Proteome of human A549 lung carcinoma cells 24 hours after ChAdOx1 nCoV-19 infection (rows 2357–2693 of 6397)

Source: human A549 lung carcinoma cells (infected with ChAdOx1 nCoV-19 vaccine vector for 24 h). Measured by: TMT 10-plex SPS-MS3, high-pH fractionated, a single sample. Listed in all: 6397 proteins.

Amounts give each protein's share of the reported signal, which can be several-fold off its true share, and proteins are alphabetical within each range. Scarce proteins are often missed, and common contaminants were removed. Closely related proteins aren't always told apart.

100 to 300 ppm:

| gene name | accession |
| --- | --- |
| ANO6 | Q4KMQ2 |
| C2CD5 | Q86YS7 |
| CARM1 | Q86X55 |
| CFL2 | Q9Y281 |
| CIRBP | Q14011 |
| CMTR1 | Q8N1G2 |
| CNNM3 | Q8NE01 |
| COG5 | Q9UP83 |
| CORO1B | Q9BR76 |
| CP | P00450 |
| DNAAF10 | Q96MX6 |
| FAM98B | Q52LJ0 |
| FGD6 | Q6ZV73 |
| FLAD1 | Q8NFF5 |
| GPRIN3 | Q6ZVF9 |
| ILKAP | Q9H0C8 |
| MTMR6 | Q9Y217 |
| MYCBP2 | O75592 |
| NCK1 | P16333 |
| NEDD4L | Q96PU5 |
| NRP1 | O14786 |
| NUMBL | Q9Y6R0 |
| RPP38 | P78345 |
| SF3B5 | Q9BWJ5 |
| SNX8 | Q9Y5X2 |
| SRSF2 | Q01130 |
| TBC1D10B | Q4KMP7 |
| TBC1D24 | Q9ULP9 |
| TERF2IP | Q9NYB0 |
| TIMM13 | Q9Y5L4 |
| TIMMDC1 | Q9NPL8 |
| ZNF622 | Q969S3 |

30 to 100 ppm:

| gene name | accession |
| --- | --- |
| AAK1 | Q2M2I8 |
| ABCB8 | Q9NUT2 |
| ABHD12 | Q8N2K0 |
| ACADSB | P45954 |
| ACAP2 | Q15057 |
| ACOT13 | Q9NPJ3 |
| ACSF2 | Q96CM8 |
| ACSL1 | P33121 |
| ADD1 | P35611 |
| ADPGK | Q9BRR6 |
| AFF4 | Q9UHB7 |
| AIDA | Q96BJ3 |
| ALDH6A1 | Q02252 |
| ALG5 | Q9Y673 |
| ANKRD17 | O75179 |
| ARHGEF11 | O15085 |
| ARID2 | Q68CP9 |
| ARK2N | Q96B23 |
| ARMC1 | Q9NVT9 |
| ARPC1A | Q92747 |
| ASPSCR1 | Q9BZE9 |
| ATP7A | Q04656 |
| AUP1 | Q9Y679 |
| AXL | P30530 |
| BAG5 | Q9UL15 |
| BCAT2 | O15382 |
| BCL9L | Q86UU0 |
| BROX | Q5VW32 |
| C11orf54 | Q9H0W9 |
| C12orf57 | Q99622 |
| CAPZA2 | P47755 |
| CARHSP1 | Q9Y2V2 |
| CCZ1 | P86791 |
| CD38 | P28907 |
| CDC123 | O75794 |
| CDC40 | O60508 |
| CDK5RAP1 | Q96SZ6 |
| CETN2 | P41208 |
| CFAP20 | Q9Y6A4 |
| CFDP1 | Q9UEE9 |
| CHCHD4 | Q8N4Q1 |
| CHMP1A | Q9HD42 |
| CHMP1B | Q7LBR1 |
| CHMP5 | Q9NZZ3 |
| CNOT10 | Q9H9A5 |
| CNOT3 | O75175 |
| CNPY3 | Q9BT09 |
| COASY | Q13057 |
| COG7 | P83436 |
| COIL | P38432 |
| COMMD9 | Q9P000 |
| COQ8B | Q96D53 |
| COX6B1 | P14854 |
| CPNE8 | Q86YQ8 |
| CREBBP | Q92793 |
| CRKL | P46109 |
| CXADR | P78310 |
| DAZAP1 | Q96EP5 |
| DCPS | Q96C86 |
| DCTN4 | Q9UJW0 |
| DCUN1D1 | Q96GG9 |
| DDI2 | Q5TDH0 |
| DDX28 | Q9NUL7 |
| DDX55 | Q8NHQ9 |
| DFFA | O00273 |
| DHX8 | Q14562 |
| DNAJA3 | Q96EY1 |
| DOCK10 | Q96BY6 |
| ECHDC1 | Q9NTX5 |
| EIF4E2 | O60573 |
| ELMOD2 | Q8IZ81 |
| ELOB | Q15370 |
| EMC7 | Q9NPA0 |
| EML2 | O95834 |
| ENOPH1 | Q9UHY7 |
| ENOSF1 | Q7L5Y1 |
| EPN1 | Q9Y6I3 |
| ERCC4 | Q92889 |
| ERI3 | O43414 |
| EXOSC3 | Q9NQT5 |
| FAHD1 | Q6P587 |
| FAM3C | Q92520 |
| FBXL18 | Q96ME1 |
| FIBP | O43427 |
| FKBP1A | P62942 |
| FNBP1 | Q96RU3 |
| FNBP1L | Q5T0N5 |
| FNDC3B | Q53EP0 |
| FOXK1 | P85037 |
| GAA | P10253 |
| GALM | Q96C23 |
| GALNT10 | Q86SR1 |
| GALNT4 | Q8N4A0 |
| GATAD2B | Q8WXI9 |
| GBA1 | P04062 |
| GET4 | Q7L5D6 |
| GFPT2 | O94808 |
| GFUS | Q13630 |
| GINS2 | Q9Y248 |
| GINS3 | Q9BRX5 |
| GINS4 | Q9BRT9 |
| GIT1 | Q9Y2X7 |
| GLB1 | P16278 |
| GNA11 | P29992 |
| GNB1 | P62873 |
| GNG12 | Q9UBI6 |
| GNL1 | P36915 |
| GOPC | Q9HD26 |
| GPX2 | P18283 |
| GRK2 | P25098 |
| GSK3B | P49841 |
| GTF2E1 | P29083 |
| GTF3C2 | Q8WUA4 |
| H2AZ1 | P0C0S5 |
| HACL1 | Q9UJ83 |
| HDDC2 | Q7Z4H3 |
| HDGFL2 | Q7Z4V5 |
| HLA-A | P04439 |
| HLA-C | P10321 |
| HPCAL1 | P37235 |
| HPF1 | Q9NWY4 |
| HYPK | Q9NX55 |
| IAH1 | Q2TAA2 |
| IBTK | Q9P2D0 |
| IFIT5 | Q13325 |
| IFT27 | Q9BW83 |
| IGSF3 | O75054 |
| INPP1 | P49441 |
| INTS4 | Q96HW7 |
| INTS7 | Q9NVH2 |
| IRF2BP2 | Q7Z5L9 |
| IRF2BPL | Q9H1B7 |
| ITGA2 | P17301 |
| ITSN1 | Q15811 |
| JMY | Q8N9B5 |
| KIF1B | O60333 |
| KIF20A | O95235 |
| KPNA3 | O00505 |
| LARS2 | Q15031 |
| LENG8 | Q96PV6 |
| LPCAT1 | Q8NF37 |
| LRRC41 | Q15345 |
| LSM14A | Q8ND56 |
| LYPLA1 | O75608 |
| M6PR | P20645 |
| MAN2C1 | Q9NTJ4 |
| MAP2K1 | Q02750 |
| MAP3K7 | O43318 |
| MAPK9 | P45984 |
| MAPRE2 | Q15555 |
| MBD2 | Q9UBB5 |
| MEPCE | Q7L2J0 |
| METTL1 | Q9UBP6 |
| METTL13 | Q8N6R0 |
| MFN2 | O95140 |
| MGME1 | Q9BQP7 |
| MKLN1 | Q9UL63 |
| MKRN2 | Q9H000 |
| MPI | P34949 |
| MPZL1 | O95297 |
| MRPL13 | Q9BYD1 |
| MRPL20 | Q9BYC9 |
| MRPL44 | Q9H9J2 |
| MRPL46 | Q9H2W6 |
| NARS2 | Q96I59 |
| NCBP2 | P52298 |
| NCOA3 | Q9Y6Q9 |
| NDC1 | Q9BTX1 |
| NDUFA13 | Q9P0J0 |
| NDUFA2 | O43678 |
| NDUFS6 | O75380 |
| NEDD1 | Q8NHV4 |
| NF1 | P21359 |
| NFS1 | Q9Y697 |
| NFX1 | Q12986 |
| NIP7 | Q9Y221 |
| NIPSNAP2 | O75323 |
| NIT1 | Q86X76 |
| NNMT | P40261 |
| NOP53 | Q9NZM5 |
| NR0B1 | P51843 |
| NSRP1 | Q9H0G5 |
| ODR4 | Q5SWX8 |
| OGFOD1 | Q8N543 |
| ORC4 | O43929 |
| OSBPL11 | Q9BXB4 |
| OSBPL3 | Q9H4L5 |
| OSBPL9 | Q96SU4 |
| PALS1 | Q8N3R9 |
| PARG | Q86W56 |
| PCID2 | Q5JVF3 |
| PDHX | O00330 |
| PDPK1 | O15530 |
| PDPR | Q8NCN5 |
| PEX19 | P40855 |
| PFDN1 | O60925 |
| PGRMC2 | O15173 |
| PHF14 | O94880 |
| PHF5A | Q7RTV0 |
| PHIP | Q8WWQ0 |
| PI4KA | P42356 |
| PIH1D1 | Q9NWS0 |
| PIK3R4 | Q99570 |
| PKN1 | Q16512 |
| PLD1 | Q13393 |
| PLGRKT | Q9HBL7 |
| PLOD3 | O60568 |
| PNISR | Q8TF01 |
| PNKP | Q96T60 |
| POFUT1 | Q9H488 |
| POLD2 | P49005 |
| POLR1C | O15160 |
| POLR2C | P19387 |
| PON3 | Q15166 |
| PPCS | Q9HAB8 |
| PPIF | P30405 |
| PPIL4 | Q8WUA2 |
| PPP1R12C | Q9BZL4 |
| PPP1R7 | Q15435 |
| PPP2R5C | Q13362 |
| PQBP1 | O60828 |
| PRKCI | P41743 |
| PRR12 | Q9ULL5 |
| PRXL2A | Q9BRX8 |
| PSME3IP1 | Q9GZU8 |
| PTER | Q96BW5 |
| PYM1 | Q9BRP8 |
| RAB35 | Q15286 |
| RABEP2 | Q9H5N1 |
| RALBP1 | Q15311 |
| RAP1GAP | P47736 |
| RASA1 | P20936 |
| RBM42 | Q9BTD8 |
| REPS1 | Q96D71 |
| RGS10 | O43665 |
| RIOX2 | Q8IUF8 |
| RIPK2 | O43353 |
| RNF113A | O15541 |
| RNPS1 | Q15287 |
| RPF2 | Q9H7B2 |
| RPP40 | O75818 |
| RPS6KA1 | Q15418 |
| RRP7A | Q9Y3A4 |
| RTN4RL2 | Q86UN3 |
| S100P | P25815 |
| SAMHD1 | Q9Y3Z3 |
| SEC24D | O94855 |
| SEL1L | Q9UBV2 |
| SEPTIN11 | Q9NVA2 |
| SETD7 | Q8WTS6 |
| SH3BP4 | Q9P0V3 |
| SHCBP1 | Q8NEM2 |
| SLC16A1 | P53985 |
| SLC25A10 | Q9UBX3 |
| SLC33A1 | O00400 |
| SLFN11 | Q7Z7L1 |
| SMYD5 | Q6GMV2 |
| SNX27 | Q96L92 |
| SNX9 | Q9Y5X1 |
| SPC25 | Q9HBM1 |
| SPG7 | Q9UQ90 |
| SRA1 | Q9HD15 |
| SREK1 | Q8WXA9 |
| SRPK2 | P78362 |
| STRIP1 | Q5VSL9 |
| STRN3 | Q13033 |
| STRN4 | Q9NRL3 |
| SUDS3 | Q9H7L9 |
| TANC1 | Q9C0D5 |
| TAOK3 | Q9H2K8 |
| TAP1 | Q03518 |
| TAX1BP1 | Q86VP1 |
| TBC1D13 | Q9NVG8 |
| TESC | Q96BS2 |
| THOC6 | Q86W42 |
| THSD4 | Q6ZMP0 |
| TIAL1 | Q01085 |
| TIMM8A | O60220 |
| TMA7 | Q9Y2S6 |
| TMED5 | Q9Y3A6 |
| TMEM97 | Q5BJF2 |
| TOLLIP | Q9H0E2 |
| TOR1AIP2 | Q8NFQ8 |
| TRAM1 | Q15629 |
| TRAPPC8 | Q9Y2L5 |
| TRIM32 | Q13049 |
| TST | Q16762 |
| TTK | P33981 |
| TTLL12 | Q14166 |
| TUBB2B | Q9BVA1 |
| TUT7 | Q5VYS8 |
| UBE2T | Q9NPD8 |
| UBR3 | Q6ZT12 |
| UPP1 | Q16831 |
| URI1 | O94763 |
| USP4 | Q13107 |
| VPS16 | Q9H269 |
| VPS50 | Q96JG6 |
| VRK2 | Q86Y07 |
| WASHC1 | A8K0Z3 |
| WDR82 | Q6UXN9 |
| WFS1 | O76024 |
| WIPF2 | Q8TF74 |
| ZC3H7B | Q9UGR2 |
| ZC3HC1 | Q86WB0 |